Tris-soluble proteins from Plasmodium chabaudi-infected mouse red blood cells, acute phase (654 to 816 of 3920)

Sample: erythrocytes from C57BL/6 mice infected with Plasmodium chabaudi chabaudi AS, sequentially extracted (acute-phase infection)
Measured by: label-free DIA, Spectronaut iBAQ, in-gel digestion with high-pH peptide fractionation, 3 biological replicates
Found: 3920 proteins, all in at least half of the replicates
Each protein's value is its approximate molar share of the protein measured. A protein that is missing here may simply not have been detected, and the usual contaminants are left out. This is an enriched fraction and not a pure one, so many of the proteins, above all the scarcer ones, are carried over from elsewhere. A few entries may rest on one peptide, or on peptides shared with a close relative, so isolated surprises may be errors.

symbol	accession	protein	organism	amount (ppm)	detected in
Atp5pb	Q9CQQ7	ATP synthase peripheral stalk subunit b, mitochondrial	Mus musculus	120	3/3
Ltf	P08071	Lactotransferrin	Mus musculus	120	3/3
Cavin2	Q63918	Caveolae-associated protein 2	Mus musculus	120	3/3
PCHAS_1308500	PCHAS_1308500	FACT complex subunit SSRP1, putative	Plasmodium chabaudi	120	3/3
Cct2	P80314	T-complex protein 1 subunit beta	Mus musculus	120	3/3
PCHAS_0100500	PCHAS_0100500	fam-a protein	Plasmodium chabaudi	120	3/3
Psmd5	Q8BJY1	26S proteasome non-ATPase regulatory subunit 5	Mus musculus	120	3/3
PCHAS_0104500	PCHAS_0104500	RNA-binding protein, putative	Plasmodium chabaudi	120	3/3
Lyn	P25911	Tyrosine-protein kinase Lyn	Mus musculus	120	3/3
Csnk2a1	Q60737	Casein kinase II subunit alpha	Mus musculus	120	3/3
Ivd	Q9JHI5	Isovaleryl-CoA dehydrogenase, mitochondrial	Mus musculus	120	3/3
Slc16a1	P53986	Monocarboxylate transporter 1	Mus musculus	120	3/3
Slc44a2	Q8BY89	Choline transporter-like protein 2	Mus musculus	120	3/3
Isca2	Q9DCB8	Iron-sulfur cluster assembly 2 homolog, mitochondrial	Mus musculus	120	3/3
Dazap1	Q9JII5	DAZ-associated protein 1	Mus musculus	120	3/3
PCHAS_0505900	PCHAS_0505900	deoxyribose-phosphate aldolase, putative	Plasmodium chabaudi	120	3/3
PCHAS_1015700	PCHAS_1015700	coatomer subunit beta, putative	Plasmodium chabaudi	120	3/3
Trim58	Q5NCC9	E3 ubiquitin-protein ligase TRIM58	Mus musculus	120	3/3
Bcl2l13	P59017	Bcl-2-like protein 13	Mus musculus	120	3/3
PCHAS_1313400	PCHAS_1313400	M17 leucyl aminopeptidase, putative	Plasmodium chabaudi	120	2/3
Ufc1	Q9CR09	Ubiquitin-fold modifier-conjugating enzyme 1	Mus musculus	120	3/3
PCHAS_0834700	PCHAS_0834700	mitochondrial-processing peptidase subunit beta, putative	Plasmodium chabaudi	120	3/3
Thg1l	Q9CY52	Probable tRNA(His) guanylyltransferase	Mus musculus	120	3/3
Crat	P47934	Carnitine O-acetyltransferase	Mus musculus	120	3/3
PCHAS_1331900	PCHAS_1331900	fam-a protein	Plasmodium chabaudi	120	3/3
Tpt1	P63028	Translationally-controlled tumor protein	Mus musculus	120	3/3
Arl8b	Q9CQW2	ADP-ribosylation factor-like protein 8B	Mus musculus	120	3/3
Dstn	Q9R0P5	Destrin	Mus musculus	120	3/3
Atp2a3	Q64518	Sarcoplasmic/endoplasmic reticulum calcium ATPase 3	Mus musculus	120	3/3
Eif3a	P23116	Eukaryotic translation initiation factor 3 subunit A	Mus musculus	120	3/3
PCHAS_0831300	PCHAS_0831300	merozoite surface protein 1	Plasmodium chabaudi	120	3/3
Lyz1	P17897	Lysozyme C-1	Mus musculus	120	3/3
Capza2	P47754	F-actin-capping protein subunit alpha-2	Mus musculus	120	3/3
Psmb4	P99026	Proteasome subunit beta type-4	Mus musculus	120	3/3
Purb	O35295	Transcriptional regulator protein Pur-beta	Mus musculus	120	3/3
Eif2s3x	Q9Z0N1	Eukaryotic translation initiation factor 2 subunit 3, X-linked	Mus musculus	120	3/3
Eif3c	Q8R1B4	Eukaryotic translation initiation factor 3 subunit C	Mus musculus	120	3/3
Psmb1	O09061	Proteasome subunit beta type-1	Mus musculus	120	3/3
Urod	P70697	Uroporphyrinogen decarboxylase	Mus musculus	120	3/3
Yars1	Q91WQ3	Tyrosine--tRNA ligase, cytoplasmic	Mus musculus	120	3/3
PCHAS_0308700	PCHAS_0308700	conserved protein, unknown function	Plasmodium chabaudi	120	3/3
PCHAS_0501200	PCHAS_0501200	early transcribed membrane protein	Plasmodium chabaudi	110	3/3
Mocs1	Q5RKZ7	Molybdenum cofactor biosynthesis protein 1	Mus musculus	110	3/3
Poldip2	Q91VA6	Polymerase delta-interacting protein 2	Mus musculus	110	3/3
Pcca	Q91ZA3	Propionyl-CoA carboxylase alpha chain, mitochondrial	Mus musculus	110	3/3
Canx	P35564	Calnexin	Mus musculus	110	3/3
Ube2l6	Q9QZU9	Ubiquitin/ISG15-conjugating enzyme E2 L6	Mus musculus	110	3/3
Ybx3	Q9JKB3	Y-box-binding protein 3	Mus musculus	110	3/3
Ethe1	Q9DCM0	Persulfide dioxygenase ETHE1, mitochondrial	Mus musculus	110	3/3
Ndufv1	Q91YT0	NADH dehydrogenase [ubiquinone] flavoprotein 1, mitochondrial	Mus musculus	110	3/3
PCHAS_0307200	PCHAS_0307200	serine repeat antigen 2, putative	Plasmodium chabaudi	110	3/3
PCHAS_0306500	PCHAS_0306500	adenylosuccinate lyase, putative	Plasmodium chabaudi	110	3/3
Rab4b	Q91ZR1	Ras-related protein Rab-4B	Mus musculus	110	3/3
Tmx1	Q8VBT0	Thioredoxin-related transmembrane protein 1	Mus musculus	110	3/3
Nme1	P15532	Nucleoside diphosphate kinase A	Mus musculus	110	3/3
PCHAS_1229700	PCHAS_1229700	Plasmodium exported protein (PHIST), unknown function	Plasmodium chabaudi	110	3/3
PCHAS_1033100	PCHAS_1033100	CTP synthase, putative	Plasmodium chabaudi	110	3/3
Lgals9	O08573	Galectin-9	Mus musculus	110	3/3
PCHAS_0409400	PCHAS_0409400	parasite-infected erythrocyte surface protein	Plasmodium chabaudi	110	3/3
PCHAS_1366500	PCHAS_1366500	nucleoside diphosphate hydrolase, putative	Plasmodium chabaudi	110	3/3
Ppp2r1a	Q76MZ3	Serine/threonine-protein phosphatase 2A 65 kDa regulatory subunit A alpha isoform	Mus musculus	110	3/3
Eif3b	Q8JZQ9	Eukaryotic translation initiation factor 3 subunit B	Mus musculus	110	3/3
Rgs10	Q9CQE5	Regulator of G-protein signaling 10	Mus musculus	110	2/3
Abhd11	Q8K4F5	sn-1-specific diacylglycerol lipase ABHD11	Mus musculus	110	3/3
Psma2	P49722	Proteasome subunit alpha type-2	Mus musculus	110	3/3
Cyb5a	P56395	Cytochrome b5	Mus musculus	110	3/3
Kel	Q9EQF2	Kell blood group glycoprotein homolog	Mus musculus	110	3/3
PCHAS_0407600	PCHAS_0407600	activator of Hsp90 ATPase, putative	Plasmodium chabaudi	110	3/3
Atp5mf	P56135	ATP synthase F(0) complex subunit f, mitochondrial	Mus musculus	110	3/3
PCHAS_1002900	PCHAS_1002900	conserved Plasmodium protein, unknown function	Plasmodium chabaudi	110	3/3
Kars1	Q99MN1	Lysine--tRNA ligase	Mus musculus	110	3/3
Cd36	Q08857	Platelet glycoprotein 4	Mus musculus	110	3/3
Ndufv2	Q9D6J6	NADH dehydrogenase [ubiquinone] flavoprotein 2, mitochondrial	Mus musculus	110	3/3
Arl8a	Q8VEH3	ADP-ribosylation factor-like protein 8A	Mus musculus	110	3/3
Vps35	Q9EQH3	Vacuolar protein sorting-associated protein 35	Mus musculus	110	3/3
PCHAS_1012200	PCHAS_1012200	DNA topoisomerase 2, putative	Plasmodium chabaudi	110	3/3
Esyt2	Q3TZZ7	Extended synaptotagmin-2	Mus musculus	110	3/3
Rhog	P84096	Rho-related GTP-binding protein RhoG	Mus musculus	110	3/3
PCHAS_1326000	PCHAS_1326000	ATP-dependent RNA helicase DBP5, putative	Plasmodium chabaudi	110	3/3
PCHAS_1336700	PCHAS_1336700	zinc finger protein, putative	Plasmodium chabaudi	110	3/3
Rplp2	P99027	Large ribosomal subunit protein P2	Mus musculus	110	3/3
Nras	P08556	GTPase NRas	Mus musculus	110	3/3
Psmc4	P54775	26S proteasome regulatory subunit 6B	Mus musculus	110	3/3
Mmut	P16332	Methylmalonyl-CoA mutase, mitochondrial	Mus musculus	110	3/3
Vdac3	Q60931	Non-selective voltage-gated ion channel VDAC3	Mus musculus	110	3/3
Pgam5	Q8BX10	Serine/threonine-protein phosphatase PGAM5, mitochondrial	Mus musculus	110	3/3
Hnrnpa2b1	O88569	Heterogeneous nuclear ribonucleoproteins A2/B1	Mus musculus	110	3/3
Art4	Q9CRA0	Ecto-ADP-ribosyltransferase 4	Mus musculus	110	3/3
PCHAS_0304700	PCHAS_0304700	hexose transporter, putative	Plasmodium chabaudi	100	3/3
Sqor	Q9R112	Sulfide:quinone oxidoreductase, mitochondrial	Mus musculus	100	3/3
Lamp1	P11438	Lysosome-associated membrane glycoprotein 1	Mus musculus	100	3/3
Rabl3	Q9D4V7	Rab-like protein 3	Mus musculus	100	3/3
PCHAS_1414000	PCHAS_1414000	Maf-like protein, putative	Plasmodium chabaudi	100	3/3
Ahcy	P50247	Adenosylhomocysteinase	Mus musculus	100	3/3
PCHAS_0705700	PCHAS_0705700	SUMO-activating enzyme subunit 1, putative	Plasmodium chabaudi	100	3/3
Rpia	P47968	Ribose-5-phosphate isomerase	Mus musculus	100	3/3
Elavl1	P70372	ELAV-like protein 1	Mus musculus	100	3/3
PCHAS_0409500	PCHAS_0409500	eukaryotic translation initiation factor 3 subunit K, putative	Plasmodium chabaudi	100	3/3
PCHAS_1200900	PCHAS_1200900	fam-a protein	Plasmodium chabaudi	100	3/3
Itga6	Q61739	Integrin alpha-6	Mus musculus	100	3/3
Eif3h	Q91WK2	Eukaryotic translation initiation factor 3 subunit H	Mus musculus	100	3/3
PCHAS_1034000	PCHAS_1034000	DNA damage-inducible protein 1, putative	Plasmodium chabaudi	100	3/3
PCHAS_0833900	PCHAS_0833900	importin alpha re-exporter, putative	Plasmodium chabaudi	100	3/3
Isoc2a	P85094	Isochorismatase domain-containing protein 2A	Mus musculus	100	3/3
Bag2	Q91YN9	BAG family molecular chaperone regulator 2	Mus musculus	100	3/3
H1-5	P43276	Histone H1.5	Mus musculus	100	3/3
Rps23	P62267	Small ribosomal subunit protein uS12	Mus musculus	100	3/3
Ap2m1	P84091	AP-2 complex subunit mu	Mus musculus	100	3/3
Ptgr3	Q8BGC4	Prostaglandin reductase-3	Mus musculus	100	3/3
Psmc6	P62334	26S proteasome regulatory subunit 10B	Mus musculus	100	3/3
PCHAS_1344500	PCHAS_1344500	SNARE protein, putative	Plasmodium chabaudi	100	3/3
Blvra	Q9CY64	Biliverdin reductase A	Mus musculus	99	3/3
Pklr	P53657	Pyruvate kinase PKLR	Mus musculus	99	3/3
Eif3l	Q8QZY1	Eukaryotic translation initiation factor 3 subunit L	Mus musculus	99	3/3
Rpl36a	P83882	Large ribosomal subunit protein eL42	Mus musculus	99	3/3
Ptprj	Q64455	Receptor-type tyrosine-protein phosphatase eta	Mus musculus	98	3/3
Rhag	Q9QUT0	Ammonium transporter Rh type A	Mus musculus	98	3/3
Vim	P20152	Vimentin	Mus musculus	98	3/3
Gfm2	Q8R2Q4	Ribosome-releasing factor 2, mitochondrial	Mus musculus	98	3/3
PCHAS_1235900	PCHAS_1235900	bis(5'-nucleosyl)-tetraphosphatase [asymmetrical], putative	Plasmodium chabaudi	98	3/3
H2-D1	P01899	H-2 class I histocompatibility antigen, D-B alpha chain	Mus musculus	98	3/3
PCHAS_1010200	PCHAS_1010200	clathrin light chain, putative	Plasmodium chabaudi	97	3/3
PCHAS_1232800	PCHAS_1232800	FACT complex subunit SPT16, putative	Plasmodium chabaudi	97	3/3
PCHAS_0619600	PCHAS_0619600	apoptosis-inducing factor, putative	Plasmodium chabaudi	97	3/3
Tgfb1	P04202	Transforming growth factor beta-1 proprotein	Mus musculus	97	3/3
Ndufs1	Q91VD9	NADH-ubiquinone oxidoreductase 75 kDa subunit, mitochondrial	Mus musculus	97	3/3
PCHAS_1105200	PCHAS_1105200	mediator of RNA polymerase II transcription subunit 11, putative	Plasmodium chabaudi	97	3/3
Lcn2	P11672	Neutrophil gelatinase-associated lipocalin	Mus musculus	95	3/3
Acot13	Q9CQR4	Acyl-coenzyme A thioesterase 13	Mus musculus	95	3/3
Clint1	Q99KN9	Clathrin interactor 1	Mus musculus	95	3/3
PCHAS_0202600	PCHAS_0202600	tubulin-specific chaperone a, putative	Plasmodium chabaudi	95	3/3
PCHAS_0907100	PCHAS_0907100	RNA-binding protein, putative	Plasmodium chabaudi	95	3/3
Cox4i1	P19783	Cytochrome c oxidase subunit 4 isoform 1, mitochondrial	Mus musculus	94	3/3
Clpx	Q9JHS4	ATP-dependent clpX-like chaperone, mitochondrial	Mus musculus	94	3/3
Mthfd1	Q922D8	C-1-tetrahydrofolate synthase, cytoplasmic	Mus musculus	94	3/3
Tbxas1	P36423	Thromboxane-A synthase	Mus musculus	94	3/3
PCHAS_1453900	PCHAS_1453900	SUMO-activating enzyme subunit 2, putative	Plasmodium chabaudi	93	3/3
Mccc2	Q3ULD5	Methylcrotonoyl-CoA carboxylase beta chain, mitochondrial	Mus musculus	93	3/3
PCHAS_1350400	PCHAS_1350400	RNA-binding protein, putative	Plasmodium chabaudi	93	3/3
Hycc1	Q6P9N1	Hyccin	Mus musculus	93	3/3
Nucb1	Q02819	Nucleobindin-1	Mus musculus	92	3/3
Psmc1	P62192	26S proteasome regulatory subunit 4	Mus musculus	92	3/3
PCHAS_0307300	PCHAS_0307300	serine repeat antigen 1, putative	Plasmodium chabaudi	92	3/3
Hnrnpk	P61979	Heterogeneous nuclear ribonucleoprotein K	Mus musculus	92	3/3
Psmb3	Q9R1P1	Proteasome subunit beta type-3	Mus musculus	92	3/3
Camp	P51437	Cathelicidin antimicrobial peptide	Mus musculus	92	3/3
Gpi	P06745	Glucose-6-phosphate isomerase	Mus musculus	92	3/3
PCHAS_0811900	PCHAS_0811900	selenide water dikinase, putative	Plasmodium chabaudi	92	3/3
Snd1	Q78PY7	Staphylococcal nuclease domain-containing protein 1	Mus musculus	91	3/3
PCHAS_1461300	PCHAS_1461300	ankyrin-repeat protein, putative	Plasmodium chabaudi	91	3/3
PCHAS_1423100	PCHAS_1423100	4-nitrophenylphosphatase, putative	Plasmodium chabaudi	91	3/3
Gstp1	P19157	Glutathione S-transferase P 1	Mus musculus	91	3/3
PCHAS_1202900	PCHAS_1202900	U5 small nuclear ribonucleoprotein component, putative	Plasmodium chabaudi	91	3/3
Pls1	Q3V0K9	Plastin-1	Mus musculus	91	3/3
Ap2a2	P17427	AP-2 complex subunit alpha-2	Mus musculus	90	3/3
Mavs	Q8VCF0	Mitochondrial antiviral-signaling protein	Mus musculus	90	3/3
Atp6v1c1	Q9Z1G3	V-type proton ATPase subunit C 1	Mus musculus	90	3/3
Kpnb1	P70168	Importin subunit beta-1	Mus musculus	90	3/3
Psma4	Q9R1P0	Proteasome subunit alpha type-4	Mus musculus	90	3/3
Slc3a2	P10852	Amino acid transporter heavy chain SLC3A2	Mus musculus	89	3/3
PCHAS_0917900	PCHAS_0917900	serine/threonine protein kinase, putative	Plasmodium chabaudi	88	3/3
Sars2	Q9JJL8	Serine--tRNA ligase, mitochondrial	Mus musculus	88	3/3
Eef1g	Q9D8N0	Elongation factor 1-gamma	Mus musculus	88	3/3